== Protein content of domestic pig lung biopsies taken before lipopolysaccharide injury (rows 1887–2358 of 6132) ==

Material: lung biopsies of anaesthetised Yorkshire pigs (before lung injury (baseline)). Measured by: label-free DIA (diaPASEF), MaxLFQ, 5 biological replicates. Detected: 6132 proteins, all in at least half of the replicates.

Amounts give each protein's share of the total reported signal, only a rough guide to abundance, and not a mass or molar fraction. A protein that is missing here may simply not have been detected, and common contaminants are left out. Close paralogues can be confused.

- Cystatin C (CST3)  77 ppm
- Protein phosphatase 1 regulatory subunit 14A (CPI17)  77 ppm
- E3 UFM1-protein ligase 1 (UFL1)  77 ppm
- Terpene cyclase/mutase family member (LSS)  77 ppm
- Proteasome 26S subunit, non-ATPase 6 (PSMD6)  77 ppm
- Pyrroline-5-carboxylate reductase (PYCR3)  77 ppm
- 15 kDa protein B-like (LOC100736951)  77 ppm
- Endothelial differentiation related factor 1 (EDF1)  77 ppm
- SH3 domain binding glutamate rich protein like 2 (SH3BGRL2)  77 ppm
- Nucleoside diphosphate kinase (NME1)  77 ppm
- ATP-dependent 6-phosphofructokinase (PFKM)  77 ppm
- UBX domain-containing protein 1 (UBXN1)  77 ppm
- Arachidonate 5-lipoxygenase (ALOX5)  77 ppm
- CYFIP related Rac1 interactor A (CYRIA)  77 ppm
- Aldehyde dehydrogenase (ALDH3B1)  77 ppm
- Kinectin 1 (KTN1)  77 ppm
- Arylsulfatase A (ARSA)  77 ppm
- DNA helicase (CHD4)  77 ppm
- Leucine rich pentatricopeptide repeat containing (LRPPRC)  77 ppm
- Myosin phosphatase Rho interacting protein (MPRIP)  76 ppm
- Mitochondrial pyruvate carrier (MPC2)  76 ppm
- Neutrophil cytosolic factor 4 (NCF4)  76 ppm
- Myocardial zonula adherens protein (MYZAP)  76 ppm
- Eukaryotic translation elongation factor 1 epsilon 1 (EEF1E1)  76 ppm
- Insulin degrading enzyme (IDE)  76 ppm
- Protein lin-7 homolog (LIN7C)  76 ppm
- Uncharacterized protein (I3LFU3)  76 ppm
- Canopy FGF signaling regulator 2 (CNPY2)  76 ppm
- A0A5G2QY32  76 ppm
- Iron-binding zinc finger CDGSH type domain-containing protein (CISD1)  76 ppm
- MICOS complex subunit (APOO)  76 ppm
- Collagen type IV alpha 2 chain (COL4A2)  76 ppm
- Arrestin beta 2 (ARRB2)  76 ppm
- Chromosome 2 C11orf68 homolog (C2H11orf68)  76 ppm
- Sarcoplasmic/endoplasmic reticulum calcium ATPase 3 (ATP2A3)  76 ppm
- ATP-binding cassette sub-family F member 1 (ABCF1)  76 ppm
- ATP binding cassette subfamily D member 3 (ABCD3)  76 ppm
- Interferon-induced transmembrane protein 1 (IFITM1)  75 ppm
- SRP receptor subunit alpha (SRPRA)  75 ppm
- Chondroitin sulfate proteoglycan 4 (CSPG4)  75 ppm
- Ribosomal protein L37a (RPL37A)  75 ppm
- WD repeat domain 77 (WDR77)  75 ppm
- Granulin (GRN)  75 ppm
- Rho GTPase activating protein 25 (ARHGAP25)  75 ppm
- Coatomer subunit zeta (COPZ1)  75 ppm
- Nuclear mitotic apparatus protein 1 (NUMA1)  75 ppm
- Spliceosome associated factor 3, U4/U6 recycling protein (SART3)  75 ppm
- Proteasome subunit beta (PSMB8)  75 ppm
- AP-3 complex subunit mu-1 (AP3M1)  75 ppm
- Constitutive coactivator of PPAR-gamma-like protein 1 isoform b (FAM120A)  75 ppm
- Alpha glucosidase (GAA)  74 ppm
- Adenosine deaminase (ADA)  74 ppm
- Ragulator complex protein LAMTOR1 (LAMTOR1)  74 ppm
- Huntingtin interacting protein 1 related (HIP1R)  74 ppm
- Uncharacterized protein (LOC110259265)  74 ppm
- Ig-like domain-containing protein (A0A8W4FQ38)  74 ppm
- Uridine phosphorylase (UPP1)  74 ppm
- MAS related GPR family member F (MRGPRF)  74 ppm
- Magnesium transporter 1 (MAGT1)  74 ppm
- L-fuconate dehydratase (ENOSF1)  74 ppm
- I3LMI1  74 ppm
- Laminin subunit alpha 5 (LAMA5)  74 ppm
- IST1 homolog (IST1)  74 ppm
- Envoplakin (EVPL)  74 ppm
- Proline-serine-threonine phosphatase-interacting protein 2 (PSTPIP2)  74 ppm
- Broad substrate specificity ATP-binding cassette transporter ABCG2 (ABCG2)  74 ppm
- ATPase H+ transporting accessory protein 1 (ATP6AP1)  74 ppm
- Syndecan binding protein (SDCBP)  74 ppm
- Elastin (ELN)  74 ppm
- Apolipoprotein C-III (APOC3)  73 ppm
- Isochorismatase domain containing 2 (ISOC2)  73 ppm
- Splicing factor 3B subunit 2 (SF3B2)  73 ppm
- Ig-like domain-containing protein (A0A287AKW2)  73 ppm
- Nuclear factor NF-kappa-B p105 subunit (NFKB1)  73 ppm
- G protein-coupled receptor kinase (GRK2)  73 ppm
- COP9 signalosome complex subunit 3 (COPS3)  73 ppm
- Protein phosphatase methylesterase 1 (PPME1)  73 ppm
- Lymphatic vessel endothelial hyaluronan receptor 1 (LYVE1)  73 ppm
- creatine kinase (CKMT1A)  73 ppm
- Napsin A aspartic peptidase (NAPSA)  73 ppm
- Serine palmitoyltransferase 1 isoform a (SPTLC1)  73 ppm
- AE binding protein 1 (AEBP1)  73 ppm
- Alpha-galactosidase (GLA)  73 ppm
- Casein kinase II subunit beta (CSNK2B)  73 ppm
- Abl interactor 1 (ABI1)  73 ppm
- Protein phosphatase, Mg2+/Mn2+ dependent 1F (PPM1F)  72 ppm
- Guanylate kinase (GUK1)  72 ppm
- Folate receptor alpha (FOLR1)  72 ppm
- DnaJ heat shock protein family (Hsp40) member B11 (DNAJB11)  72 ppm
- A0A287B2B4  72 ppm
- Galactokinase 2 (GALK2)  72 ppm
- Switching B cell complex subunit SWAP70 (SWAP70)  72 ppm
- LIM domain and actin-binding protein 1 (LIMA1)  72 ppm
- Protein S100 (S100A4)  72 ppm
- Thymocyte nuclear protein 1 (THYN1)  72 ppm
- Serpin family A member 6 (SERPINA6)  72 ppm
- receptor protein-tyrosine kinase (EPHA1)  72 ppm
- Adipogenesis associated Mth938 domain containing (AAMDC)  72 ppm
- Acyl-CoA thioesterase 7 (ACOT7)  72 ppm
- ADP ribosylation factor interacting protein 1 (ARFIP1)  72 ppm
- Plasmalemma vesicle associated protein (PLVAP)  72 ppm
- WASH complex subunit 5 (WASHC5)  72 ppm
- Pyruvate dehydrogenase phosphatase regulatory subunit (PDPR)  72 ppm
- NADH dehydrogenase [ubiquinone] 1 alpha subcomplex subunit 12 (NDUFA12)  72 ppm
- Protein arginine N-methyltransferase 9 isoform 1 (PRMT9)  72 ppm
- DDB1 and CUL4 associated factor 7 (DCAF7)  72 ppm
- Isoaspartyl peptidase/L-asparaginase (ASRGL1)  72 ppm
- X-ray repair cross complementing 6 (XRCC6)  72 ppm
- Myosin IG (MYO1G)  71 ppm
- RNA binding motif single stranded interacting protein 1 (RBMS1)  71 ppm
- Phosphopantothenoylcysteine synthetase (PPCS)  71 ppm
- Endoplasmic reticulum junction formation protein lunapark (LNPK)  71 ppm
- Pro-cathepsin H (CTSH)  71 ppm
- WD40 repeat-containing protein SMU1 (SMU1)  71 ppm
- Mitochondrial pyruvate carrier (MPC1)  71 ppm
- Glycoprotein M6B (GPM6B)  71 ppm
- Cytoskeleton associated protein 5 (CKAP5)  71 ppm
- V-type proton ATPase subunit G (ATP6V1G1)  71 ppm
- Dynein light intermediate chain (DYNC1LI1)  71 ppm
- Protein disulfide isomerase family A member 5 (PDIA5)  71 ppm
- Regulation of nuclear pre-mRNA domain-containing protein (RPRD1B)  71 ppm
- Clathrin light chain (CLTB)  71 ppm
- NAD(P)H-hydrate epimerase (NAXE)  71 ppm
- V-set and immunoglobulin domain containing 4 (VSIG4)  71 ppm
- Smoothelin (SMTN)  70 ppm
- aminoacyl-tRNA hydrolase (PTRH2)  70 ppm
- V-type proton ATPase subunit C (ATP6V1C1)  70 ppm
- Cullin 1 (CUL1)  70 ppm
- N-acylglucosamine 2-epimerase (RENBP)  70 ppm
- Aminopeptidase (ERAP2)  70 ppm
- Serine/threonine-protein kinase A-Raf (ARAF)  70 ppm
- Glucosylceramidase (GBA1)  70 ppm
- Unc-119 lipid binding chaperone (UNC119)  70 ppm
- WD repeat and FYVE domain containing 1 (WDFY1)  70 ppm
- Neutral cholesterol ester hydrolase 1 (NCEH1)  70 ppm
- Claudin (CLDN4)  70 ppm
- Eukaryotic translation initiation factor 3 subunit I (EIF3I)  69 ppm
- Basic leucine zipper and W2 domains 1 (BZW1)  69 ppm
- Leucine zipper transcription factor-like protein 1 (LZTFL1)  69 ppm
- Splicing factor 3A subunit 2 (SF3A2)  69 ppm
- Small nuclear ribonucleoprotein U5 subunit 40 (SNRNP40)  69 ppm
- Mitochondrial ribosomal protein S36 (MRPS36)  69 ppm
- ETHE1 persulfide dioxygenase (ETHE1)  69 ppm
- Cilia-and flagella-associated protein 20 (CFAP20)  69 ppm
- glutathione transferase (LOC100739508)  69 ppm
- ADP/ATP translocase (SLC25A5)  69 ppm
- Acyl-coenzyme A oxidase (ACOX1)  69 ppm
- Sorting nexin 12 (SNX12)  69 ppm
- Interferon induced protein 44 (IFI44)  69 ppm
- EH domain binding protein 1 like 1 (EHBP1L1)  69 ppm
- Hydroxyacylglutathione hydrolase (HAGH)  69 ppm
- Late endosomal/lysosomal adaptor, MAPK and MTOR activator 2 (LAMTOR2)  69 ppm
- Transcription elongation regulator 1 (TCERG1)  69 ppm
- DnaJ heat shock protein family (Hsp40) member B6 (DNAJB6)  69 ppm
- GDP-mannose pyrophosphorylase A (GMPPA)  68 ppm
- Leucyl-cystinyl aminopeptidase (LNPEP)  68 ppm
- Arsenite-resistance protein 2 (SRRT)  68 ppm
- ORM1-like protein (ORMDL2)  68 ppm
- Anamorsin (CIAPIN1)  68 ppm
- Ribonucloprotein (NHP2)  68 ppm
- NOP2 nucleolar protein (NOP2)  68 ppm
- Prickle planar cell polarity protein 1 (PRICKLE1)  68 ppm
- Allograft inflammatory factor 1 (AIF1)  68 ppm
- Disks large homolog 1 (DLG1)  68 ppm
- Unc-45 myosin chaperone A (UNC45A)  68 ppm
- A0A287BRJ6  68 ppm
- Nuclear autoantigenic sperm protein (NASP)  68 ppm
- Huntingtin interacting protein 1 (HIP1)  68 ppm
- Cathepsin W (CTSW)  68 ppm
- Secretory carrier-associated membrane protein (SCAMP2)  68 ppm
- Complement C1q and tumor necrosis factor-related protein 9A (LOC110258312)  68 ppm
- Metadherin (MTDH)  68 ppm
- Ig-like domain-containing protein (A0A286ZSX6)  68 ppm
- GCN1 activator of EIF2AK4 (GCN1)  67 ppm
- Spermidine synthase (SRM)  67 ppm
- ATP synthase F(0) complex subunit 8 (MT-ATP8)  67 ppm
- Sialic acid binding Ig like lectin 1 (SIGLEC1)  67 ppm
- A0A5G2RJ56  67 ppm
- Tyrosine-protein phosphatase non-receptor type (PTPN1)  67 ppm
- Sorting nexin-4 (SNX4)  67 ppm
- Supervillin (SVIL)  67 ppm
- Ras interacting protein 1 (RASIP1)  67 ppm
- Malignant T-cell-amplified sequence (LOC100738684)  67 ppm
- Occludin (OCLN)  67 ppm
- KDEL motif-containing protein 2 (POGLUT3)  67 ppm
- G protein subunit alpha i1 (GNAI1)  67 ppm
- N-myc downstream regulated 1 (NDRG1)  67 ppm
- Protein kinase cAMP-dependent type II regulatory subunit beta (PRKAR2B)  67 ppm
- Septin (SEPTIN10)  67 ppm
- dynamin GTPase (DNM3)  67 ppm
- Methylcrotonyl-CoA carboxylase subunit 1 (MCCC1)  67 ppm
- Cytohesin 2 (CYTH2)  67 ppm
- I3LMJ6  67 ppm
- A0A286ZNM5  66 ppm
- non-specific serine/threonine protein kinase (STK4)  66 ppm
- Monoglyceride lipase (MGLL)  66 ppm
- Phospholipase D family member 4 (PLD4)  66 ppm
- F1S6V4  66 ppm
- phosphoenolpyruvate carboxykinase (GTP) (PCK2)  66 ppm
- Acyl-CoA dehydrogenase family member 8 (ACAD8)  66 ppm
- Proto-oncogene vav (VAV1)  66 ppm
- Calcium uniporter protein (MCU)  66 ppm
- Reticulon (RTN1)  66 ppm
- All-trans-retinol 13,14-reductase (RETSAT)  66 ppm
- I3LQJ1  66 ppm
- FYN binding protein 1 (FYB1)  66 ppm
- U1 small nuclear ribonucleoprotein A (SNRPB2)  66 ppm
- Nectin cell adhesion molecule 2 (NECTIN2)  66 ppm
- Protein Hikeshi (HIKESHI)  66 ppm
- NPC intracellular cholesterol transporter 1 (NPC1)  66 ppm
- Ubiquitin protein ligase E3 component n-recognin 4 (UBR4)  66 ppm
- A0A5G2QPB5  66 ppm
- Tyrosine-protein phosphatase non-receptor type (PTPN11)  65 ppm
- Cadherin 11 (CDH11)  65 ppm
- DnaJ heat shock protein family (Hsp40) member B1 (DNAJB1)  65 ppm
- Adenylosuccinate lyase (ADSL)  65 ppm
- HIV-1 Tat specific factor 1 (HTATSF1)  65 ppm
- Zinc finger CCCH-type antiviral protein 1 isoform 1 (ZC3HAV1)  65 ppm
- Protein kish (TMEM167A)  65 ppm
- PITH domain containing 1 (PITHD1)  65 ppm
- Monocarboxylate transporter 1 (SLC16A1)  65 ppm
- X-ray repair cross complementing 5 (XRCC5)  65 ppm
- Talin 2 (TLN2)  65 ppm
- Dedicator of cytokinesis 9 (DOCK9)  65 ppm
- Coiled-coil domain-containing protein 22 (CCDC22)  65 ppm
- Eukaryotic peptide chain release factor GTP-binding subunit ERF3A isoform 1 (GSPT1)  65 ppm
- FAM111 trypsin like peptidase A (FAM111A)  65 ppm
- Cytoplasmic protein (NCK1)  65 ppm
- Gasdermin-D (GSDMD)  65 ppm
- Signal transducer and activator of transcription (STAT5B)  65 ppm
- A0A5G2R2T7  65 ppm
- tRNA (cytosine(34)-C(5))-methyltransferase (NSUN2)  65 ppm
- Alpha-2-glycoprotein 1, zinc-binding (AZGP1)  65 ppm
- RB binding protein 9, serine hydrolase (RBBP9)  65 ppm
- Tensin 3 (TNS3)  65 ppm
- V-type proton ATPase subunit a (ATP6V0A1)  64 ppm
- TAP binding protein like (TAPBPL)  64 ppm
- Protein BUD31 homolog (BUD31)  64 ppm
- RELA proto-onco, NF-kB subunit (RELA)  64 ppm
- SWI/SNF related, matrix associated, actin dependent regulator of chromatin, subfamily a, member 4 (SMARCA4)  64 ppm
- EGF domain specific O-linked N-acetylglucosamine transferase (EOGT)  64 ppm
- Gamma-soluble NSF attachment protein (NAPG)  64 ppm
- GTPase activating protein and VPS9 domains 1 (GAPVD1)  64 ppm
- RAB12, member RAS onco family (RAB12)  64 ppm
- Mitochondrial carnitine/acylcarnitine carrier protein (SLC25A20)  64 ppm
- CD58 molecule (CD58)  64 ppm
- Vesicle trafficking 1 (VTA1)  64 ppm
- Vacuolar protein sorting 45 homolog (VPS45)  64 ppm
- ADP-ribosylation factor-like protein 2 (ARL2)  64 ppm
- Ubiquitin-like modifier-activating enzyme ATG7 (ATG7)  64 ppm
- Synaptopodin (SYNPO)  64 ppm
- DnaJ heat shock protein family (Hsp40) member C11 (DNAJC11)  64 ppm
- Neutrophil cytosolic factor 1 (NCF1)  64 ppm
- A0A8W4FPU9  64 ppm
- Dynamin-like 120 kDa protein, mitochondrial (OPA1)  64 ppm
- Bifunctional phosphoribosylaminoimidazole carboxylase/phosphoribosylaminoimidazole succinocarboxamide synthetase (PAICS)  64 ppm
- GMP synthase [glutamine-hydrolyzing] (GMPS)  64 ppm
- Polyadenylate-binding protein (PABPC4)  64 ppm
- Carboxypeptidase B2 (CPB2)  64 ppm
- Ras-related GTP-binding protein (RRAGA)  63 ppm
- Septin (SEPTIN6)  63 ppm
- DnaJ heat shock protein family (Hsp40) member C3 (DNAJC3)  63 ppm
- vesicle-fusing ATPase (VPS4B)  63 ppm
- LLGL scribble cell polarity complex component 2 (LLGL2)  63 ppm
- COP9 signalosome subunit 5 (COPS5)  63 ppm
- Polyunsaturated fatty acid lipoxygenase ALOX15 (ALOX15)  63 ppm
- V-type proton ATPase subunit a (TCIRG1)  63 ppm
- diphosphoinositol-polyphosphate diphosphatase (NUDT3)  63 ppm
- VPS26, retromer complex component B (VPS26B)  63 ppm
- SR-related CTD associated factor 8 (SCAF8)  63 ppm
- Small glutamine-rich tetratricopeptide repeat-containing protein alpha (SGTA)  63 ppm
- Prefoldin subunit 2 (PFDN2)  63 ppm
- UEV domain-containing protein (A0A5G2QN35)  63 ppm
- Leucine-rich repeat-containing protein 40 (LRRC40)  63 ppm
- DnaJ heat shock protein family (Hsp40) member C13 (DNAJC13)  63 ppm
- Polypyrimidine tract binding protein 3 (PTBP3)  63 ppm
- F1SI50  63 ppm
- Golgi apparatus protein 1 (GLG1)  63 ppm
- Aspartylglucosaminidase (AGA)  63 ppm
- Signal recognition particle subunit SRP72 (SRP72)  63 ppm
- Short/branched chain specific acyl-CoA dehydrogenase, mitochondrial (ACADSB)  62 ppm
- pyridoxal 5'-phosphate synthase (PNPO)  62 ppm
- Vesicle associated membrane protein 8 (VAMP8)  62 ppm
- Ig-like domain-containing protein (A0A286ZU07)  62 ppm
- RAS p21 protein activator 1 (RASA1)  62 ppm
- Trafficking protein particle complex subunit 5 (TRAPPC5)  62 ppm
- Cellular retinoic acid-binding protein 1 (CRABP1)  62 ppm
- Nicotinamide phosphoribosyltransferase (NAMPT)  62 ppm
- F1SVA2  62 ppm
- Splicing factor 3A subunit 3 isoform 1 (SF3A3)  62 ppm
- Chitinase domain-containing protein 1 (CHID1)  62 ppm
- Charged multivesicular body protein 1A (CHMP1A)  62 ppm
- PDZ and LIM domain protein 3 (PDLIM3)  62 ppm
- GTPase KRas isoform X1 (KRAS)  62 ppm
- Guanine nucleotide-binding protein-like 1 (GNL1)  62 ppm
- RNA binding protein, mRNA processing factor (RBPMS)  62 ppm
- Cytoplasmic linker associated protein 1 (CLASP1)  62 ppm
- Protein N-terminal asparagine amidohydrolase (NTAN1)  62 ppm
- Ficolin-1 (FCN1)  62 ppm
- Opioid growth factor receptor (OGFr) conserved domain-containing protein (OGFR)  62 ppm
- Nucleoside diphosphate kinase (NME3)  62 ppm
- Signal recognition particle subunit SRP68 (SRP68)  62 ppm
- Uncharacterized protein (A0A287AY31)  62 ppm
- Family with sequence similarity 126 member A (HYCC1)  62 ppm
- 3'-phosphoadenosine 5'-phosphosulfate synthase 1 (PAPSS1)  62 ppm
- Double-strand-break repair protein rad21 homolog (RAD21)  62 ppm
- Integrator complex subunit 3 (INTS3)  62 ppm
- Exportin 7 (XPO7)  62 ppm
- Ribosomal L1 domain containing 1 (RSL1D1)  62 ppm
- Adenylyl cyclase-associated protein (CAP2)  61 ppm
- Nestin (NES)  61 ppm
- RNA helicase (DDX19B)  61 ppm
- LEM domain nuclear envelope protein 2 (LEMD2)  61 ppm
- DIS3 homolog, exosome endoribonuclease and 3'-5' exoribonuclease (DIS3)  61 ppm
- Cytochrome b5 type B (CYB5B)  61 ppm
- Adaptor related protein complex 3 subunit delta 1 (AP3D1)  61 ppm
- Zinc finger protein 185 with LIM domain (ZNF185)  61 ppm
- Solute carrier family 12 member 2 (SLC12A2)  61 ppm
- Eukaryotic translation initiation factor 5B (EIF5B)  61 ppm
- DDB1 and CUL4 associated factor 8 (DCAF8)  61 ppm
- A0A287B3F4  61 ppm
- Leucine-rich repeat flightless-interacting protein 1 (LRRFIP1)  61 ppm
- F1SV27  61 ppm
- RB binding protein 7, chromatin remodeling factor (RBBP7)  61 ppm
- N-acetyl-alpha-glucosaminidase (NAGLU)  61 ppm
- TBC1 domain family member 24 (TBC1D24)  61 ppm
- 4a-hydroxytetrahydrobiopterin dehydratase (PCBD1)  61 ppm
- GDP-mannose 4,6 dehydratase (GMDS)  61 ppm
- Deoxynucleoside triphosphate triphosphohydrolase SAMHD1 (SAMHD1)  61 ppm
- E3 ubiquitin-protein ligase CBL (CBL)  61 ppm
- Ras homolog gene family member T1 (RHOT1)  61 ppm
- Ephrin B2 (EFNB2)  61 ppm
- ABI family member 3 binding protein (ABI3BP)  61 ppm
- Dynactin subunit 4 (DCTN4)  61 ppm
- Family with sequence similarity 162 member A (FAM162A)  61 ppm
- Nudix hydrolase 9 (NUDT9)  61 ppm
- cysteine--tRNA ligase (CARS1)  61 ppm
- 60S ribosomal protein L26-like 1 isoform X1 (RPL26L1)  61 ppm
- procollagen-lysine 5-dioxygenase (PLOD3)  61 ppm
- EMAP like 3 (EML3)  61 ppm
- Peroxidasin (PXDN)  61 ppm
- Protein phosphatase 1 regulatory subunit 9B (PPP1R9B)  61 ppm
- Nucleoporin 210 (NUP210)  61 ppm
- Complement C8 beta chain (C8B)  61 ppm
- SEC23 interacting protein (SEC23IP)  61 ppm
- Phospholipase B-like (PLBD2)  61 ppm
- VHL binding protein 1 (VBP1)  61 ppm
- Choline kinase beta (CHKB)  61 ppm
- Pre-mRNA-processing factor 6 (PRPF6)  60 ppm
- WD repeat domain 82 (WDR82)  60 ppm
- Glutamyl aminopeptidase (ENPEP)  60 ppm
- Apoptosis-associated speck-like protein containing a CARD (PYCARD)  60 ppm
- Heat shock protein 105 kDa (HSPH1)  60 ppm
- ubiquitinyl hydrolase 1 (USP9X)  60 ppm
- thioredoxin-disulfide reductase (TXNRD1)  60 ppm
- GTP-binding protein Rheb (RHEB)  60 ppm
- Vacuolar protein-sorting-associated protein 36 (VPS36)  60 ppm
- Multivesicular body subunit 12A (MVB12A)  60 ppm
- Formin like 1 (FMNL1)  60 ppm
- Core-binding factor subunit beta (CBFB)  60 ppm
- Solute carrier family 66 member 3 (SLC66A3)  60 ppm
- Transmembrane 9 superfamily member (TM9SF2)  60 ppm
- Serine/threonine-protein kinase VRK1 (VRK1)  60 ppm
- Elongation factor like GTPase 1 (EFL1)  60 ppm
- Heme binding protein 2 (HEBP2)  60 ppm
- Adhesion G protein-coupled receptor E5 (ADGRE5)  60 ppm
- gamma-glutamylcyclotransferase (GGCT)  60 ppm
- Oxysterol-binding protein (OSBPL9)  60 ppm
- Wiskott-Aldrich syndrome protein family member (WASF2)  60 ppm
- Heat shock protein family B (small) member 6 (HSPB6)  60 ppm
- Tubulin-specific chaperone D (TBCD)  60 ppm
- ADP ribosylation factor like GTPase 6 interacting protein 6 (ARL6IP6)  60 ppm
- Paraoxonase (PON2)  60 ppm
- Inosine-5'-monophosphate dehydrogenase (QRICH1)  59 ppm
- LSM12 homolog (LSM12)  59 ppm
- Dihydrofolate reductase (DHFR)  59 ppm
- F1SLX0  59 ppm
- Cleavage stimulation factor subunit 2 (CSTF2)  59 ppm
- EI24 autophagy associated transmembrane protein (EI24)  59 ppm
- Integrin subunit alpha V (ITGAV)  59 ppm
- Splicing factor 3b subunit 4 (SF3B4)  59 ppm
- GIT ArfGAP 1 (GIT1)  59 ppm
- ATPase family AAA domain containing 1 (ATAD1)  59 ppm
- Synapse-associated protein 1 (SYAP1)  59 ppm
- Centromere protein V (CENPV)  59 ppm
- Methylthioribulose-1-phosphate dehydratase (APIP)  59 ppm
- 1-phosphatidylinositol 4,5-bisphosphate phosphodiesterase gamma (PLCG2)  59 ppm
- isoleucine--tRNA ligase (IARS2)  59 ppm
- Myosin XVIIIA (MYO18A)  59 ppm
- Abraxas 2, BRISC complex subunit (ABRAXAS2)  59 ppm
- Beta 3-glucosyltransferase (B3GLCT)  59 ppm
- Pseudouridine-5'-phosphatase isoform b (PUDP)  59 ppm
- GA binding protein transcription factor subunit alpha (GABPA)  59 ppm
- CAD protein (CAD)  59 ppm
- UAP56-interacting factor (FYTTD1)  59 ppm
- Target of myb1 membrane trafficking protein (TOM1)  59 ppm
- Uridine 5'-monophosphate synthase (UMPS)  59 ppm
- peptidylprolyl isomerase (FKBP9)  59 ppm
- Arf-GAP domain and FG repeat-containing protein 2 isoform X1 (AGFG2)  59 ppm
- Dihydrolipoamide acetyltransferase component of pyruvate dehydrogenase complex (PDHX)  59 ppm
- NADH-ubiquinone oxidoreductase chain 2 (MT-ND2)  59 ppm
- Calcium/calmodulin dependent serine protein kinase (CASK)  59 ppm
- Golgi associated, gamma adaptin ear containing, ARF binding protein 1 (GGA1)  59 ppm
- Complement C1r (C1R)  59 ppm
- Arf-GAP domain and FG repeat-containing protein 1 (AGFG1)  58 ppm
- Protein virilizer homolog isoform X1 (VIRMA)  58 ppm
- Sideroflexin-1 (SFXN1)  58 ppm
- Neurocalcin delta (NCALD)  58 ppm
- Spliceosome associated factor 1, recruiter of U4/U6.U5 tri-snRNP (SART1)  58 ppm
- Lysophosphatidylcholine acyltransferase 2 (LPCAT2)  58 ppm
- Unconventional myosin-VI (MYO6)  58 ppm
- Microtubule associated protein 1B (MAP1B)  58 ppm
- Actin-related protein 10 (ACTR10)  58 ppm
- Kynurenine formamidase (AFMID)  58 ppm
- Adenosylhomocysteinase like 1 (AHCYL1)  58 ppm
- YTH domain-containing family protein (YTHDF2)  58 ppm
- glutaminase (GLS)  58 ppm
- Exosome complex component RRP41 (EXOSC4)  58 ppm
- Dehydrogenase/reductase SDR family member 4 (DHRS4)  58 ppm
- N-sulfoglucosamine sulfohydrolase (SGSH)  58 ppm
- ADP-ribosylserine hydrolase (ADPRS)  58 ppm
- Probable ATP-dependent RNA helicase DDX46 (DDX46)  58 ppm
- Immunoglobulin subtype domain-containing protein (LOC100514951)  58 ppm
- Protein argonaute-2 (AGO2)  58 ppm
- Drebrin 1 (DBN1)  57 ppm
- NADH dehydrogenase [ubiquinone] flavoprotein 3, mitochondrial (NDUFV3)  57 ppm
- guanylate cyclase (GUCY1A2)  57 ppm
- Interleukin-1 receptor antagonist protein (IL1RN)  57 ppm
- Cytosolic purine 5'-nucleotidase (NT5C2)  57 ppm
- Thioredoxin domain-containing protein 12 (TXNDC12)  57 ppm
- Phosphatidylinositol-5-phosphate 4-kinase type 2 alpha (PIP4K2A)  57 ppm
- Ubiquitin thioesterase OTU (YOD1)  57 ppm
- Enhancer of mRNA-decapping protein 4 (EDC4)  57 ppm
- Sorting nexin-17 (SNX17)  57 ppm
- Nucleoporin 205 (NUP205)  57 ppm
- Pre-mRNA processing factor 40 homolog A (PRPF40A)  57 ppm
- Stathmin (STMN1)  57 ppm
- Inositol polyphosphate-5-phosphatase K (INPP5K)  57 ppm
- Scribble planar cell polarity protein (SCRIB)  57 ppm
- Rap1 GTPase-GDP dissociation stimulator 1 (RAP1GDS1)  57 ppm
- Solute carrier family 3 member 2 (SLC3A2)  57 ppm
- Oxysterol-binding protein (OSBPL8)  57 ppm
- I3L710  57 ppm
- CDK5 regulatory subunit associated protein 3 (CDK5RAP3)  57 ppm
- Upstream binding transcription factor (UBTF)  57 ppm
- Nucleoporin 155 (NUP155)  57 ppm
- Carboxypeptidase N subunit 2 (CPN2)  56 ppm
- Thrombospondin-4 (THBS4)  56 ppm
- Amyloid beta protein binding family B member 1 interacting protein (APBB1IP)  56 ppm
- Mannose-1-phosphate guanylyltransferase catalytic subunit beta (GMPPB)  56 ppm
- mRNA export factor (RAE1)  56 ppm
- Transcription factor BTF3 (BTF3L4)  56 ppm
- Proteasome 26S subunit, ATPase 4 (PSMC4)  56 ppm
- Small ArfGAP2 (SMAP2)  56 ppm
- Hepatocyte growth factor-regulated tyrosine kinase substrate (HGS)  56 ppm
- phosphoinositide 5-phosphatase (INPP5B)  56 ppm
- Signal transducer and activator of transcription (STAT6)  56 ppm
- NADH dehydrogenase [ubiquinone] 1 beta subcomplex subunit 5, mitochondrial (NDUFB5)  56 ppm
- RUN and FYVE domain containing 1 (RUFY1)  56 ppm
- Caspase-1 (CASP1)  56 ppm
- protein-serine/threonine phosphatase (PPM1B)  56 ppm
- Apolipoprotein M (APOM)  56 ppm
- Tensin 2 (TNS2)  56 ppm
- dimethylargininase (DDAH1)  56 ppm
- Importin subunit alpha (KPNA6)  56 ppm
- Caspase-8 (CASP8)  56 ppm
- peptidylprolyl isomerase (FKBP5)  56 ppm
- Serglycin (SRGN)  56 ppm
- Glutamine amidotransferase class 1 domain containing 1 (GATD1)  56 ppm
- Geranylgeranyl transferase type-1 subunit beta (PGGT1B)  55 ppm
- Nucleobindin-1 (NUCB1)  55 ppm
- Caprin-1 isoform 1 (CAPRIN1)  55 ppm